Krt83, Keratin 83 in Mus musculus [E9Q1Y9]

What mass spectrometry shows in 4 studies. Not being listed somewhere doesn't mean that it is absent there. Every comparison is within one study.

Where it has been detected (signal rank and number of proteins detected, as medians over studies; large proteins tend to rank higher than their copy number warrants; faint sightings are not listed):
back skin dermis: #280 of 1900 (1 study)
ear dermis: #1000 of 2000 (1 study)
skin: #1800 of 5400 (2 studies, 190 to 3500)
forepaw: #1500 of 3500 (1 study)